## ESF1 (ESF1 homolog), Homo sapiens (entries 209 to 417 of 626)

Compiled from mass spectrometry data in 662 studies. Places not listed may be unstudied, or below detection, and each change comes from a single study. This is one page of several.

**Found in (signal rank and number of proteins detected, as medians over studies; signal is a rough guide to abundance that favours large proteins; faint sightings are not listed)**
• BLM cells [rank 2700 of 7700 (1 study)]
• luminal progenitor cells [rank 2400 of 5800 (1 study)]
• EOL-1 cells [rank 2400 of 5900 (1 study)]
• urothelial tumor cells [rank 1900 of 3700 (1 study)]
• dermal microvascular endothelial cells [rank 2500 of 6700 (2 studies, 2100 to 3000)]
• Ramos cells [rank 2300 of 5500 (4 studies, 1700 to 4600)]
• KM12 cells [rank 2300 of 5500 (2 studies, 1900 to 2700)]
• T cells [rank 1900 of 3900 (2 studies, 1800 to 2100)]
• HT-29 cells [rank 2700 of 7500 (5 studies, 720 to 4300)]
• 1411H cells [rank 1400 of 2100 (1 study)]
• metastatic pancreatic ductal adenocarcinoma tumor [rank 2600 of 7000 (1 study)]
• hTERT RPE-1 cells [rank 2700 of 7800 (2 studies, 2100 to 3400)]
• SH-SY5Y cells [rank 2700 of 7500 (11 studies, middle half 2300 to 3300)]
• HFFF2 cells (Homo sapiens with Human betaherpesvirus 5) [rank 2600 of 6800 (1 study)]
• OV81.2 cells [rank 2700 of 7200 (1 study)]
• SW1463 cells [rank 2900 of 8600 (1 study)]
• 143B cells [rank 2100 of 4500 (1 study)]
• A2780 cells [rank 2700 of 7600 (2 studies, 2200 to 3300)]
• NB1 cells [rank 2900 of 8300 (2 studies, 2100 to 3700)]
• HT-1080 cells [rank 2500 of 6200 (4 studies, 1600 to 2700)]
• SUP-T1 cells [rank 1800 of 3100 (1 study)]
• SKOV3-IP1 cells [rank 2500 of 6300 (1 study)]
• lymphoma cell lines [rank 3100 of 9100 (1 study)]
• PC-3 cells [rank 2800 of 7500 (5 studies, 2200 to 3800)]
• A431/CCKBR cells [rank 1900 of 3500 (1 study)]
• C3A cells [rank 1900 of 3400 (1 study)]
• OCI-AML3 cells [rank 2100 of 4300 (3 studies, 2000 to 2200)]
• A549-ACE2 cells (Homo sapiens with Severe acute respiratory syndrome-related coronavirus) [rank 2400 of 5700 (1 study)]
• SeAx cells [rank 1900 of 3500 (1 study)]
• H9 embryonic stem cells [rank 2200 of 4600 (1 study)]
• ARPE-19 cells [rank 3000 of 8300 (1 study)]
• SUM159PT cells [rank 2400 of 5600 (5 studies, 800 to 3500)]
• THP-1 cells [rank 2500 of 6100 (7 studies, 2000 to 3800)]
• GAMG cells [rank 2700 of 7000 (2 studies, 2600 to 2800)]
• P12-ICHIKAWA cells [rank 1900 of 3300 (1 study)]
• bladder cancer cell lines [rank 2300 of 4900 (1 study)]
• SK-N-BE(2)-C cells [rank 2200 of 4700 (1 study)]
• melanoma cells [rank 2800 of 7400 (1 study)]
• low-grade serous ovarian carcinoma cell lines [rank 2400 of 5500 (1 study)]
• RPE1 cells [rank 1800 of 2900 (1 study)]
• TT cells [rank 3000 of 8100 (1 study)]
• MDA-MB-468 cells [rank 2700 of 6700 (3 studies, 1200 to 3200)]
• WPMY-1 cells [rank 1800 of 3100 (1 study)]
• SK-MEL-239 cells [rank 2300 of 4700 (1 study)]
• H460 cells [rank 2300 of 4800 (2 studies, 1500 to 3000)]
• MCF7 and T47D cells [rank 2900 of 7400 (1 study)]
• AC16 cells (Homo sapiens with Severe acute respiratory syndrome coronavirus 2) [rank 2200 of 4400 (1 study)]
• MM.1S cells [rank 2500 of 5900 (7 studies, 960 to 3500)]
• EA.hy926 cells [rank 3000 of 7900 (2 studies, 2200 to 3700)]
• VM-Cub-1 cells [rank 1600 of 2400 (1 study)]
• T-REx-293 cells [rank 2800 of 7100 (2 studies, 2300 to 3400)]
• Caco-2 cells (Homo sapiens with Severe acute respiratory syndrome coronavirus 2) [rank 2400 of 5100 (4 studies, 1200 to 2800)]
• 22Rv1 cells [rank 2500 of 5600 (6 studies, 2200 to 3600)]
• cholangiocytes [rank 2900 of 7500 (1 study)]
• A673 cells [rank 2600 of 5900 (2 studies, 2400 to 2800)]
• HepAD38 cells [rank 2300 of 4400 (1 study)]
• colorectal tumor [rank 3400 of 10000 (1 study)]
• DLD-1 cells [rank 2200 of 4200 (8 studies, middle half 1600 to 3100)]
• BT-474 cells [rank 2600 of 5600 (3 studies, 1200 to 3600)]
• MCF10A cells [rank 3000 of 7200 (5 studies, 490 to 3700)]
• A549 cells (Homo sapiens with Influenza B virus) [rank 2600 of 5300 (1 study)]
• tumor pericytes [rank 2600 of 5600 (1 study)]
• DAOY cells [rank 2900 of 7000 (1 study)]
• GSC456 glioblastoma stem cells [rank 2900 of 7000 (1 study)]
• A-498 cells [rank 3000 of 7400 (1 study)]
• iPSC-derived cardiomyocyte differentiation culture [rank 2300 of 4400 (1 study)]
• HPB-ALL cells [rank 2000 of 3200 (1 study)]
• SCaBER cells [rank 2600 of 5400 (1 study)]
• EGI-1 cells [rank 2700 of 5800 (1 study)]
• U-87 MG cells [rank 3200 of 7900 (2 studies, 3000 to 3300)]
• NLF cells [rank 2100 of 3600 (1 study)]
• NBL-S cells [rank 2200 of 3900 (1 study)]
• HMy2.C1R cells [rank 3200 of 7700 (1 study)]
• OPM-2 cells [rank 3300 of 8100 (1 study)]
• OMM2.5 cells [rank 2100 of 3400 (1 study)]
• C-28/I2 cells [rank 2200 of 3800 (1 study)]
• AsPC-1 cells [rank 3000 of 6700 (1 study)]
• LUHMES cells [rank 2500 of 4700 (2 studies, 2400 to 2600)]
• HK-2 cells (Homo sapiens with Severe acute respiratory syndrome coronavirus 2) [rank 2400 of 4300 (1 study)]
• ERα-CALUX cells [rank 2500 of 4700 (1 study)]
• cancer-associated fibroblasts [rank 3000 of 6700 (2 studies, 1900 to 4100)]
• SKM-1 cells [rank 2900 of 6000 (1 study)]
• iPSC-derived cardiomyocytes [rank 3400 of 8500 (2 studies, 2700 to 4100)]
• CD34+ hematopoietic stem/progenitor cells [rank 3100 of 7000 (1 study)]
• hESC-derived organoids [rank 3200 of 7200 (1 study)]
• mammary epithelial and breast cancer cell lines [rank 2500 of 4300 (1 study)]
• SW48 cells [rank 2200 of 3400 (1 study)]
• LNCaP cells [rank 3000 of 6400 (4 studies, 2900 to 3300)]
• kidney tubular epithelial cells [rank 3600 of 9200 (1 study)]
• MV4-11 cells [rank 3100 of 6300 (6 studies, 2200 to 4600)]
• neural progenitor cells [rank 3300 of 7500 (2 studies, 2800 to 3800)]
• COR-L24 cells [rank 3500 of 8500 (1 study)]
• MelJuSo cells [rank 3200 of 6700 (1 study)]
• iPS cells [rank 2600 of 4300 (3 studies, 1700 to 3000)]
• ECRF24 cells [rank 2300 of 3300 (1 study)]
• osteoblasts [rank 3300 of 7100 (1 study)]
• HEL cells [rank 2900 of 5500 (1 study)]
• keratinocytes [rank 2600 of 4200 (1 study)]
• SK-N-BE(2) cells [rank 3200 of 6600 (2 studies, 1500 to 4900)]
• Merkel cell carcinoma xenograft tumor (Homo sapiens with Mus musculus) [rank 4100 of 11000 (1 study)]
• AGS cells [rank 2900 of 5300 (3 studies, 2400 to 3000)]
• LS174T cells [rank 2700 of 4700 (2 studies, 2100 to 3400)]
• MOLT-16 cells [rank 2300 of 3400 (1 study)]
• valve interstitial cells [rank 3500 of 7600 (1 study)]
• SK-OV-3 cells [rank 2500 of 3900 (1 study)]
• astrocytes (Homo sapiens with Human immunodeficiency virus 1 with Severe acute respiratory syndrome coronavirus 2) [rank 3000 of 5600 (1 study)]
• DKFZ-BT40 cells [rank 3000 of 5600 (1 study)]
• iPSC-derived neural cells [rank 3700 of 8300 (1 study)]
• KMS-34 cells [rank 2800 of 4700 (1 study)]
• ML-2 cells [rank 3100 of 5800 (1 study)]
• iPSC-derived microglia [rank 3300 of 6500 (1 study)]
• testis [rank 3100 of 5700 (1 study)]
• PNT1A cells [rank 3000 of 5300 (1 study)]
• H1299 cells [rank 3700 of 7500 (2 studies, 2700 to 4600)]
• NCI-H660 cells [rank 4100 of 9500 (1 study)]
• KM12C cells [rank 3500 of 6800 (1 study)]
• aortic smooth muscle cells [rank 3100 of 5300 (1 study)]
• cardiac organoids [rank 3500 of 6600 (1 study)]
• Capan-2 cells [rank 3000 of 4900 (1 study)]
• ChiPS4 cells [rank 2700 of 3900 (1 study)]
• pericytes (Homo sapiens with Severe acute respiratory syndrome coronavirus 2) [rank 3500 of 6500 (1 study)]
• acute myeloid leukemia cells [rank 2800 of 4300 (1 study)]
• H4 cells [rank 3100 of 5100 (1 study)]
• N/TERT keratinocytes [rank 3000 of 4700 (1 study)]
• HPNE cells [rank 3100 of 4900 (1 study)]
• BJ-5ta cells [rank 3500 of 6400 (1 study)]
• dermal fibroblasts [rank 3700 of 7100 (2 studies, 1600 to 5800)]
• DKFZ-BT66 cells [rank 3300 of 5700 (1 study)]
• astrocytes (Homo sapiens with Severe acute respiratory syndrome coronavirus 2) [rank 3300 of 5600 (1 study)]
• iPSC-derived cardiac cells [rank 3600 of 6800 (1 study)]
• CD8+ CAR-T cells [rank 3500 of 6400 (1 study)]
• AC16 cells [rank 3500 of 6500 (2 studies, 3400 to 3600)]
• DU145 cells [rank 3500 of 6200 (2 studies, 3300 to 3600)]
• SK-N-SH cells (Homo sapiens with Severe acute respiratory syndrome coronavirus 2) [rank 3000 of 4600 (1 study)]
• HCT-15 cells [rank 3400 of 5900 (2 studies, 3300 to 3400)]
• Ishikawa cells [rank 3600 of 6800 (1 study)]
• MEG-01 cells [rank 3800 of 7300 (2 studies, 3500 to 4100)]
• pericytes (Homo sapiens with Human immunodeficiency virus 1 with Severe acute respiratory syndrome coronavirus 2) [rank 3600 of 6500 (1 study)]
• KM12SM cells [rank 3700 of 6700 (1 study)]
• HBEC3-KT cells [rank 3100 of 4600 (1 study)]
• proximal tubular epithelial cells [rank 3600 of 6400 (1 study)]
• trophoblast stem cells [rank 3300 of 5200 (2 studies, 2700 to 3900)]
• HPAF-II cells [rank 3200 of 4900 (1 study)]
• OECM-1 cells [rank 3700 of 6700 (1 study)]
• Ewing sarcoma cells [rank 3900 of 7300 (1 study)]
• ES-2 cells [rank 3200 of 4800 (1 study)]
• mesangial cells [rank 3800 of 6800 (1 study)]
• iPSC-derived endothelial cells [rank 3900 of 6700 (1 study)]
• HFF-1 cells (Homo sapiens with Human betaherpesvirus 5) [rank 3400 of 5100 (1 study)]
• NT2-D1 cells [rank 3300 of 4800 (1 study)]
• LM3 cells [rank 3500 of 5300 (1 study)]
• MFM223 and MDA-MB-231 cells [rank 4000 of 6900 (1 study)]
• naive T cells [rank 3600 of 5400 (1 study)]
• memory T cells [rank 3700 of 5500 (1 study)]
• ovarian tumor [rank 4200 of 7300 (1 study)]
• LNCaP AI cells [rank 4100 of 6700 (1 study)]
• astrocytes [rank 3700 of 5600 (1 study)]
• blastocyst [rank 3800 of 5800 (1 study)]
• colon organoids [rank 4400 of 7500 (1 study)]
• induced neurons [rank 4400 of 7600 (3 studies, 2300 to 4600)]
• pericytes [rank 4100 of 6500 (1 study)]
• leukemic stem/progenitor cells [rank 4500 of 7800 (1 study)]
• HFFF2 cells [rank 4200 of 6700 (1 study)]
• placenta barrier model [rank 4300 of 7000 (1 study)]
• HUVEC [rank 4500 of 7500 (4 studies, 3400 to 5600)]
• iPSC-derived myoblasts [rank 3900 of 5700 (1 study)]
• retinal pigment epithelium [rank 4500 of 7100 (1 study)]
• lentoid bodies [rank 5000 of 8700 (1 study)]
• mobilized peripheral blood CD34+ cells [rank 5000 of 8300 (1 study)]
• liver sinusoidal endothelial cells [rank 4600 of 6800 (1 study)]
• medulloblastoma [rank 4700 of 7200 (1 study)]
• brain endothelial cells [rank 5200 of 8500 (1 study)]
• pancreatic tumor [rank 5300 of 8200 (2 studies, 5300 to 5400)]
• lung endothelial cells [rank 5500 of 8500 (1 study)]
• mammary xenograft tumor (Homo sapiens with Mus musculus) [rank 5500 of 8300 (1 study)]
• aortic endothelial cells [rank 5600 of 8600 (1 study)]
• kidney endothelial cells [rank 5600 of 8500 (1 study)]
• iPSC-derived macrophages [rank 5800 of 9100 (1 study)]
• endothelial colony forming cells [rank 5800 of 8300 (1 study)]

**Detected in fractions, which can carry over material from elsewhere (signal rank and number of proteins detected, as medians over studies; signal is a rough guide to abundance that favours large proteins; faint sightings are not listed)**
• Huh7 cells, nucleus [rank 230 of 4200 (1 study)]
• HCT116 cells, nucleoli [rank 160 of 970 (1 study)]
• HEK293 cells, chromatin [rank 400 of 4500 (1 study)]
• U2OS cells, microtubule-enriched residue [rank 380 of 2800 (1 study)]
• RPE1 cells, chromatin [rank 640 of 4600 (1 study)]
• Huh7 cells, cytoplasm [rank 740 of 5700 (1 study)]
• H1299 cells, nuclear inclusions [rank 620 of 3300 (1 study)]
• KBM-7 cells, chromatin [rank 640 of 3200 (1 study)]
• fibroblasts, nucleus [rank 1100 of 6600 (1 study)]
• HEK293 cells, Sarkosyl-soluble fraction [rank 760 of 3300 (1 study)]
• fibroblasts, nucleus (Homo sapiens with Murine respirovirus) [rank 1100 of 6600 (1 study)]
• U2OS cells, chromatin [rank 840 of 3600 (2 studies, 760 to 930)]
• naive pluripotent stem cells, chromatin [rank 1100 of 5600 (1 study)]
• HCT116 cells, nucleus [rank 790 of 2700 (1 study)]
• iPSC-derived cardiac fibroblast matrix, decellularized extracellular matrix [rank 1400 of 5700 (1 study)]
• HEK293T cells, microsomes [rank 1500 of 6400 (1 study)]

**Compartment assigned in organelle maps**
• nucleus [U2OS cells, NCI-H1568 cells, NCI-H727 cells, Flp-In 293 cells, SGBS adipocytes, SGBS preadipocytes, iNeurons, CFBE41o- cells]

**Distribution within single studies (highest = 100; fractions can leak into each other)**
• HCC1569 cells 100, SK-BR-3 cells 83, LCC2 cells 69, BT-549 cells 68, down to HCC70 cells 53
• SUM149PT cells 100, HCC38 cells 79, CAL-51 cells 72, MCF7 cells 61, down to HCC1419 cells 45
• induced pluripotent stem cells 100, embryoid bodies 89, foreskin fibroblasts 48
• UT-7 cells 100, PL-21 cells 86, PLB-985 cells 84, HEL92.1.7 cells 77, down to MM1 cells 26
• SK-MEL-3 cells 100, G-361 cells 85, RPMI-7951 cells 79, A375 cells 55, down to SK-MEL-1 cells 49
• KYSE-270 cells 100, SU.86.86 cells 96, TT cells 43, COR-L24 cells 31
• induced pluripotent stem cells 100, HUVEC 21, iPSC-derived endothelial cells 18
• HCT116 cells 100, HEK293T cells 66, U2OS cells 57, RPE1 cells 30
• HuH-6 cells 100, HepG2 cells 89, HuH-1 cells 65, HLE cells 60, down to SNU-387 cells 11
• SK-MEL-147 cells 100, Jurkat cells 81, NCI-H1975 cells 68, LPS141 cells 64, down to NCI-H2030 cells 35
• PANC-1 cells 100, MIA PaCa-2 cells 65, Panc 10.05 cells 48, SW1990 cells 37, down to AsPC-1 cells 24
• Huh-6 cells 100, HepG2 cells 89, HuH-1 cells 65, HLE cells 60, down to SNU-387 cells 11
• MOLM-16 cells 100, K562 cells 72, NOMO-1 cells 41